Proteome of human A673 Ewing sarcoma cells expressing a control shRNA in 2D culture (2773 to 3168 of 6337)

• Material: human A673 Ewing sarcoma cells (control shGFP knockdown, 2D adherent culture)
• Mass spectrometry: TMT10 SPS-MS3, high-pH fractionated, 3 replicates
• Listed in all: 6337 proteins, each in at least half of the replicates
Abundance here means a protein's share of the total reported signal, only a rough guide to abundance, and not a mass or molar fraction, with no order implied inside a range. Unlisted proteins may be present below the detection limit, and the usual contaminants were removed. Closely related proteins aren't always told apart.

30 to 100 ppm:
symbol,protein
AARS2,"Alanine--tRNA ligase, mitochondrial"
AARSD1,Alanyl-tRNA editing protein Aarsd1
ACOT9,"Acyl-coenzyme A thioesterase 9, mitochondrial"
ACSS2,"Acetyl-coenzyme A synthetase, cytoplasmic"
ADPRS,ADP-ribosylhydrolase ARH3
ALDH16A1,Aldehyde dehydrogenase family 16 member A1
ALDH6A1,"Methylmalonate-semialdehyde/malonate-semialdehyde dehydrogenase [acylating], mitochondrial"
ALG6,"Dolichyl pyrophosphate Man9GlcNAc2 alpha-1,3-glucosyltransferase"
AMER2,APC membrane recruitment protein 2
ANAPC5,Anaphase-promoting complex subunit 5
ANKLE2,Ankyrin repeat and LEM domain-containing protein 2
AP2S1,AP-2 complex subunit sigma
APAF1,Apoptotic protease-activating factor 1
ARHGAP5,Rho GTPase-activating protein 5
ASAH1,Acid ceramidase
ASPM,Abnormal spindle-like microcephaly-associated protein
ATG16L1,Autophagy-related protein 16-1
ATP6AP2,Renin receptor
ATP6V1D,V-type proton ATPase subunit D
ATP6V1F,V-type proton ATPase subunit F
AURKA,Aurora kinase A
BCKDHB,"2-oxoisovalerate dehydrogenase subunit beta, mitochondrial"
BCL2L13,Bcl-2-like protein 13
BET1,BET1 homolog
BRD4,Bromodomain-containing protein 4
BRD9,Bromodomain-containing protein 9
BRI3BP,BRI3-binding protein
C17orf75,Protein Njmu-R1
CADM4,Cell adhesion molecule 4
CARHSP1,Calcium-regulated heat-stable protein 1
CASP4,Caspase-4
CBL,E3 ubiquitin-protein ligase CBL
CBX8,Chromobox protein homolog 8
CCDC124,Coiled-coil domain-containing protein 124
CCDC22,Coiled-coil domain-containing protein 22
CCDC25,Coiled-coil domain-containing protein 25
CCDC6,Coiled-coil domain-containing protein 6
CCND1,G1/S-specific cyclin-D1
CCNH,Cyclin-H
CCNY,Cyclin-Y
CD276,CD276 antigen
CD81,CD81 antigen
CDC27,Cell division cycle protein 27 homolog
CDC45,Cell division control protein 45 homolog
CDH11,Cadherin-11
CDK12,Cyclin-dependent kinase 12
CDK5RAP1,Mitochondrial tRNA methylthiotransferase CDK5RAP1
CDK9,Cyclin-dependent kinase 9
CENPF,Centromere protein F
CHM,Rab proteins geranylgeranyltransferase component A 1
CHMP2B,Charged multivesicular body protein 2b
CISD1,CDGSH iron-sulfur domain-containing protein 1
CISD2,CDGSH iron-sulfur domain-containing protein 2
CKAP2,Cytoskeleton-associated protein 2
CLCN3,H(+)/Cl(-) exchange transporter 3
CLDND1,Claudin domain-containing protein 1
CLEC16A,Protein CLEC16A
CMPK1,UMP-CMP kinase
CNNM3,Metal transporter CNNM3
CNPY2,Protein canopy homolog 2
COASY,Bifunctional coenzyme A synthase
COG2,Conserved oligomeric Golgi complex subunit 2
COG8,Conserved oligomeric Golgi complex subunit 8
COMMD3,COMM domain-containing protein 3
CORO7,Coronin-7
COX18,"Cytochrome c oxidase assembly protein COX18, mitochondrial"
COX6B1,Cytochrome c oxidase subunit 6B1
COX7A2,"Cytochrome c oxidase subunit 7A2, mitochondrial"
CPOX,"Oxygen-dependent coproporphyrinogen-III oxidase, mitochondrial"
CYFIP2,Cytoplasmic FMR1-interacting protein 2
DAG1,Dystroglycan 1
DCTPP1,dCTP pyrophosphatase 1
DDX55,ATP-dependent RNA helicase DDX55
DECR1,"2,4-dienoyl-CoA reductase [(3E)-enoyl-CoA-producing], mitochondrial"
DERA,Deoxyribose-phosphate aldolase
DERL1,Derlin-1
DHRS4,Dehydrogenase/reductase SDR family member 4
DHX8,ATP-dependent RNA helicase DHX8
DIAPH2,Protein diaphanous homolog 2
DNAH10,Dynein axonemal heavy chain 10
DNAJC2,DnaJ homolog subfamily C member 2
DNAJC3,DnaJ homolog subfamily C member 3
DNTTIP2,Deoxynucleotidyltransferase terminal-interacting protein 2
DOCK1,Dedicator of cytokinesis protein 1
DPAGT1,UDP-N-acetylglucosamine--dolichyl-phosphate N-acetylglucosaminephosphotransferase
DYNLT1,Dynein light chain Tctex-type 1
ECE1,Endothelin-converting enzyme 1
ECT2,Protein ECT2
EHBP1,EH domain-binding protein 1
EHMT1,Histone-lysine N-methyltransferase EHMT1
EI24,Etoposide-induced protein 2.4 homolog
EIF1,Eukaryotic translation initiation factor 1
EIF4EBP1,Eukaryotic translation initiation factor 4E-binding protein 1
ELOVL1,Very long chain fatty acid elongase 1
EMC2,ER membrane protein complex subunit 2
EML1,Echinoderm microtubule-associated protein-like 1
ENY2,Transcription and mRNA export factor ENY2
EPS15L1,Epidermal growth factor receptor substrate 15-like 1
ERCC3,General transcription and DNA repair factor IIH helicase/translocase subunit XPB
ERCC6L,DNA excision repair protein ERCC-6-like
ERI1,3'-5' exoribonuclease 1
ESPL1,Separin
ETNK1,Ethanolamine kinase 1
EXOC3,Exocyst complex component 3
EXOC6B,Exocyst complex component 6B
FAM20B,Glycosaminoglycan xylosylkinase
FASTKD2,"FAST kinase domain-containing protein 2, mitochondrial"
FBXO3,F-box only protein 3
FDX1,"Adrenodoxin, mitochondrial"
FERMT2,Fermitin family homolog 2
FIBP,Acidic fibroblast growth factor intracellular-binding protein
FNBP1,Formin-binding protein 1
FOXRED1,FAD-dependent oxidoreductase domain-containing protein 1
FTH1,Ferritin heavy chain
GALK1,Galactokinase
GDPD1,Lysophospholipase D GDPD1
GET1,Guided entry of tail-anchored proteins factor 1
GFM2,"Ribosome-releasing factor 2, mitochondrial"
GIT1,ARF GTPase-activating protein GIT1
GJA1,Gap junction alpha-1 protein
GLB1L2,Beta-galactosidase-1-like protein 2
GLTP,Glycolipid transfer protein
GNB4,Guanine nucleotide-binding protein subunit beta-4
GNG12,Guanine nucleotide-binding protein G(I)/G(S)/G(O) subunit gamma-12
GNG5,Guanine nucleotide-binding protein G(I)/G(S)/G(O) subunit gamma-5
GNL2,Nucleolar GTP-binding protein 2
GOLGA7,Golgin subfamily A member 7
GOLPH3,Golgi phosphoprotein 3
GPAA1,GPI-anchor transamidase component GPAA1
GPATCH4,G patch domain-containing protein 4
GPC1,Glypican-1
GPR89B,Golgi pH regulator B
GPT2,Alanine aminotransferase 2
GRK2,Beta-adrenergic receptor kinase 1
GTPBP10,GTP-binding protein 10
H1-1,Histone H1.1
HLTF,Helicase-like transcription factor
HMGA2,High mobility group protein HMGI-C
HMGCL,"Hydroxymethylglutaryl-CoA lyase, mitochondrial"
HMOX1,Heme oxygenase 1
HSBP1,Heat shock factor-binding protein 1
HSDL2,Hydroxysteroid dehydrogenase-like protein 2
HSPA4L,Heat shock 70 kDa protein 4L
IBA57,"Iron-sulfur cluster assembly factor IBA57, mitochondrial"
IMPA1,Inositol monophosphatase 1
INTS14,Integrator complex subunit 14
IRF3,Interferon regulatory factor 3
ITCH,E3 ubiquitin-protein ligase Itchy homolog
ITGB5,Integrin beta-5
JMJD6,Bifunctional arginine demethylase and lysyl-hydroxylase JMJD6
JPT1,Jupiter microtubule associated homolog 1
KBTBD4,Kelch repeat and BTB domain-containing protein 4
KDM3A,Lysine-specific demethylase 3A
KDM4A,Lysine-specific demethylase 4A
KIAA2013,Uncharacterized protein KIAA2013
KIF14,Kinesin-like protein KIF14
KIF15,Kinesin-like protein KIF15
KIRREL1,Kin of IRRE-like protein 1
KIT,Mast/stem cell growth factor receptor Kit
KMT2A,Histone-lysine N-methyltransferase 2A
KNL1,Outer kinetochore KNL1 complex subunit KNL1
LACTB2,Endoribonuclease LACTB2
LARS2,"Leucine--tRNA ligase, mitochondrial"
LASP1,LIM and SH3 domain protein 1
LCMT1,Leucine carboxyl methyltransferase 1
LGALS8,Galectin-8
LIMS1,LIM and senescent cell antigen-like-containing domain protein 1
LLGL1,Lethal(2) giant larvae protein homolog 1
LRRC57,Leucine-rich repeat-containing protein 57
LRRC8D,Volume-regulated anion channel subunit LRRC8D
LSG1,Large subunit GTPase 1 homolog
LSM14A,Protein LSM14 homolog A
LSM5,U6 snRNA-associated Sm-like protein LSm5
LSM7,U6 snRNA-associated Sm-like protein LSm7
LYPLA1,Acyl-protein thioesterase 1
MAN1B1,"Endoplasmic reticulum mannosyl-oligosaccharide 1,2-alpha-mannosidase"
MAP3K7,Mitogen-activated protein kinase kinase kinase 7
MAP4K5,Mitogen-activated protein kinase kinase kinase kinase 5
MAPK9,Mitogen-activated protein kinase 9
MASTL,Serine/threonine-protein kinase greatwall
MAVS,Mitochondrial antiviral-signaling protein
MBD3,Methyl-CpG-binding domain protein 3
MBNL1,Muscleblind-like protein 1
MEAK7,MTOR-associated protein MEAK7
MED16,Mediator of RNA polymerase II transcription subunit 16
MED18,Mediator of RNA polymerase II transcription subunit 18
MED27,Mediator of RNA polymerase II transcription subunit 27
MEN1,Menin
METTL1,tRNA (guanine-N(7)-)-methyltransferase
METTL16,RNA N(6)-adenosine-methyltransferase METTL16
METTL17,"Ribosome assembly protein METTL17, mitochondrial"
METTL5,rRNA N(6)-adenosine-methyltransferase METTL5
METTL9,Protein-L-histidine N-pros-methyltransferase
MGME1,Mitochondrial genome maintenance exonuclease 1
MICAL3,[F-actin]-monooxygenase MICAL3
MIS18A,Protein Mis18-alpha
MKLN1,Muskelin
MMP14,Matrix metalloproteinase-14
MORF4L2,Mortality factor 4-like protein 2
MPDZ,Multiple PDZ domain protein
MPHOSPH10,U3 small nucleolar ribonucleoprotein protein MPP10
MPZL1,Myelin protein zero-like protein 1
MRC2,C-type mannose receptor 2
MRPL11,Large ribosomal subunit protein uL11m
MRPL20,Large ribosomal subunit protein bL20m
MRPL27,Large ribosomal subunit protein bL27m
MRPL4,Large ribosomal subunit protein uL4m
MRPS11,Small ribosomal subunit protein uS11m
MRPS23,Small ribosomal subunit protein mS23
MSTO1,Protein misato homolog 1
MT-ATP8,ATP synthase F(0) complex subunit 8
MT2A,Metallothionein-2
MTIF2,"Translation initiation factor IF-2, mitochondrial"
MTR,Methionine synthase
NACC1,Nucleus accumbens-associated protein 1
NADK2,"NAD kinase 2, mitochondrial"
NAT14,Probable N-acetyltransferase 14
NBN,Nibrin
NDC80,Kinetochore protein NDC80 homolog
NDUFA12,NADH dehydrogenase [ubiquinone] 1 alpha subcomplex subunit 12
NDUFA3,NADH dehydrogenase [ubiquinone] 1 alpha subcomplex subunit 3
NDUFAF2,NADH dehydrogenase [ubiquinone] 1 alpha subcomplex assembly factor 2
NDUFB10,NADH dehydrogenase [ubiquinone] 1 beta subcomplex subunit 10
NDUFS7,"NADH dehydrogenase [ubiquinone] iron-sulfur protein 7, mitochondrial"
NECAP1,Adaptin ear-binding coat-associated protein 1
NEMP1,Nuclear envelope integral membrane protein 1
NKAP,NF-kappa-B-activating protein
NME4,"Nucleoside diphosphate kinase, mitochondrial"
NME7,Nucleoside diphosphate kinase homolog 7
NPM3,Nucleoplasmin-3
NTMT1,N-terminal Xaa-Pro-Lys N-methyltransferase 1
NUDT1,Oxidized purine nucleoside triphosphate hydrolase
NUMB,Protein numb homolog
OAS3,2'-5'-oligoadenylate synthase 3
PABPN1,Polyadenylate-binding protein 2
PAK4,Serine/threonine-protein kinase PAK 4
PALD1,Paladin
PARG,Poly(ADP-ribose) glycohydrolase
PARL,"Presenilin-associated rhomboid-like protein, mitochondrial"
PCDH17,Protocadherin-17
PCM1,Pericentriolar material 1 protein
PCYT1A,Choline-phosphate cytidylyltransferase A
PEF1,Peflin
PFDN4,Prefoldin subunit 4
PHC2,Polyhomeotic-like protein 2
PHF5A,PHD finger-like domain-containing protein 5A
PHKB,Phosphorylase b kinase regulatory subunit beta
PI4KA,Phosphatidylinositol 4-kinase alpha
PIEZO1,Piezo-type mechanosensitive ion channel component 1
PIK3C2A,Phosphatidylinositol 4-phosphate 3-kinase C2 domain-containing subunit alpha
PIN1,Peptidyl-prolyl cis-trans isomerase NIMA-interacting 1
PIN4,Peptidyl-prolyl cis-trans isomerase NIMA-interacting 4
PIP5K1A,Phosphatidylinositol 4-phosphate 5-kinase type-1 alpha
PIR,Pirin
PKMYT1,Membrane-associated tyrosine- and threonine-specific cdc2-inhibitory kinase
PLCB3,"1-phosphatidylinositol 4,5-bisphosphate phosphodiesterase beta-3"
PLXNA1,Plexin-A1
PODXL,Podocalyxin
POLDIP3,Polymerase delta-interacting protein 3
POLR2L,"DNA-directed RNA polymerases I, II, and III subunit RPABC5"
PON2,Serum paraoxonase/arylesterase 2
PPCS,Phosphopantothenate--cysteine ligase
PPL,Periplakin
PPP4R3B,Serine/threonine-protein phosphatase 4 regulatory subunit 3B
PPP6R1,Serine/threonine-protein phosphatase 6 regulatory subunit 1
PRC1,Protein regulator of cytokinesis 1
PRTFDC1,Phosphoribosyltransferase domain-containing protein 1
PSMD9,26S proteasome non-ATPase regulatory subunit 9
PTDSS1,Phosphatidylserine synthase 1
PTMA,Prothymosin alpha
PTPN12,Tyrosine-protein phosphatase non-receptor type 12
PTPN14,Tyrosine-protein phosphatase non-receptor type 14
PTPN9,Tyrosine-protein phosphatase non-receptor type 9
PTPRK,Receptor-type tyrosine-protein phosphatase kappa
PTTG1IP,Pituitary tumor-transforming gene 1 protein-interacting protein
QPRT,Nicotinate-nucleotide pyrophosphorylase [carboxylating]
QRSL1,"Glutamyl-tRNA(Gln) amidotransferase subunit A, mitochondrial"
RAB24,Ras-related protein Rab-24
RAB33A,Ras-related protein Rab-33A
RAB33B,Ras-related protein Rab-33B
RAB3A,Ras-related protein Rab-3A
RAB5A,Ras-related protein Rab-5A
RAB8B,Ras-related protein Rab-8B
RABGGTB,Geranylgeranyl transferase type-2 subunit beta
RABL3,Rab-like protein 3
RAPGEF6,Rap guanine nucleotide exchange factor 6
RASA1,Ras GTPase-activating protein 1
RAVER1,Ribonucleoprotein PTB-binding 1
REEP4,Receptor expression-enhancing protein 4
RHOG,Rho-related GTP-binding protein RhoG
RIOX2,Ribosomal oxygenase 2
RLIG1,RNA ligase 1
RNF40,E3 ubiquitin-protein ligase BRE1B
RP9,Retinitis pigmentosa 9 protein
RPF1,Ribosome production factor 1
RPRD2,Regulation of nuclear pre-mRNA domain-containing protein 2
RSBN1L,Lysine-specific demethylase RSBN1L
SAP18,Histone deacetylase complex subunit SAP18
SCAF4,SR-related and CTD-associated factor 4
SCFD1,Sec1 family domain-containing protein 1
SCRN3,Secernin-3
SEPTIN5,Septin-5
SETD1A,Histone-lysine N-methyltransferase SETD1A
SETD7,Histone-lysine N-methyltransferase SETD7
SF3B5,Splicing factor 3B subunit 5
SFXN3,Sideroflexin-3
SGPP1,Sphingosine-1-phosphate phosphatase 1
SHC1,SHC-transforming protein 1
SKP2,S-phase kinase-associated protein 2
SLC16A7,Monocarboxylate transporter 2
SLC23A2,Solute carrier family 23 member 2
SLC35A4,SLC35A4 upstream open reading frame protein
SLC35F2,Solute carrier family 35 member F2
SLC38A1,Sodium-coupled neutral amino acid symporter 1
SLC38A2,Sodium-coupled neutral amino acid symporter 2
SLC38A5,Sodium-coupled neutral amino acid transporter 5
SLC39A14,Metal cation symporter ZIP14
SLCO4A1,Solute carrier organic anion transporter family member 4A1
SMARCC2,SWI/SNF complex subunit SMARCC2
SMN1,Survival motor neuron protein
SNRPC,U1 small nuclear ribonucleoprotein C
SOS1,Son of sevenless homolog 1
SPTLC2,Serine palmitoyltransferase 2
SRP19,Signal recognition particle 19 kDa protein
STAM,Signal transducing adapter molecule 1
STX10,Syntaxin-10
SYNE1,Nesprin-1
SYP,Synaptophysin
TARBP2,RISC-loading complex subunit TARBP2
TARS2,"Threonine--tRNA ligase, mitochondrial"
TBC1D23,TBC1 domain family member 23
TBC1D24,TBC1 domain family member 24
TBCE,Tubulin-specific chaperone E
TCF25,Ribosome quality control complex subunit TCF25
TDP2,Tyrosyl-DNA phosphodiesterase 2
TFB1M,"Dimethyladenosine transferase 1, mitochondrial"
TGS1,Trimethylguanosine synthase
THADA,tRNA (32-2'-O)-methyltransferase regulator THADA
THOC7,THO complex subunit 7
TIMM17B,Mitochondrial import inner membrane translocase subunit Tim17-B
TMA16,Translation machinery-associated protein 16
TMEM106B,Transmembrane protein 106B
TMEM131,Transmembrane protein 131
TMEM41A,Transmembrane protein 41A
TMEM68,DGAT1/2-independent enzyme synthesizing storage lipids
TMOD2,Tropomodulin-2
TMX4,Thioredoxin-related transmembrane protein 4
TOE1,Target of EGR1 protein 1
TP53RK,EKC/KEOPS complex subunit TP53RK
TPBG,Trophoblast glycoprotein
TPMT,Thiopurine S-methyltransferase
TPX2,Targeting protein for Xklp2
TRAM1,Translocating chain-associated membrane protein 1
TRAPPC4,Trafficking protein particle complex subunit 4
TRIM24,Transcription intermediary factor 1-alpha
TRMT112,Multifunctional methyltransferase subunit TRM112-like protein
TRMT5,tRNA (guanine(37)-N(1))-methyltransferase
TRMT61A,tRNA (adenine(58)-N(1))-methyltransferase catalytic subunit TRMT61A
TRMT61B,"tRNA (adenine(58)-N(1))-methyltransferase, mitochondrial"
TSPAN6,Tetraspanin-6
TSPO,Translocator protein
TTC1,Tetratricopeptide repeat protein 1
TTF2,Transcription termination factor 2
TUBA8,Tubulin alpha-8 chain
TUBG1,Tubulin gamma-1 chain
TUSC3,Dolichyl-diphosphooligosaccharide--protein glycosyltransferase subunit TUSC3
UBR1,E3 ubiquitin-protein ligase UBR1
UFC1,Ubiquitin-fold modifier-conjugating enzyme 1
UQCR10,Cytochrome b-c1 complex subunit 9
USP13,Ubiquitin carboxyl-terminal hydrolase 13
USP16,Ubiquitin carboxyl-terminal hydrolase 16
USP3,Ubiquitin carboxyl-terminal hydrolase 3
USP42,Ubiquitin carboxyl-terminal hydrolase 42
UTP3,Something about silencing protein 10
VAMP2,Vesicle-associated membrane protein 2
VARS2,"Valine--tRNA ligase, mitochondrial"
VASP,Vasodilator-stimulated phosphoprotein
VPS11,Vacuolar protein sorting-associated protein 11 homolog
VPS13A,Intermembrane lipid transfer protein VPS13A
VPS25,Vacuolar protein-sorting-associated protein 25
VPS26B,Vacuolar protein sorting-associated protein 26B
VPS36,Vacuolar protein-sorting-associated protein 36
VPS52,Vacuolar protein sorting-associated protein 52 homolog
WDR76,WD repeat-containing protein 76
XPC,DNA repair protein complementing XP-C cells
YEATS4,YEATS domain-containing protein 4
YJU2,Splicing factor YJU2
YOD1,Ubiquitin thioesterase OTU1
ZC3HC1,Zinc finger C3HC-type protein 1
ZDHHC5,Palmitoyltransferase ZDHHC5
ZMYND8,MYND-type zinc finger-containing chromatin reader ZMYND8
ZNF451,E3 SUMO-protein ligase ZNF451
ZNF512,Zinc finger protein 512
ZNF806,Zinc finger protein 806
ZWILCH,Protein zwilch homolog
ZYX,Zyxin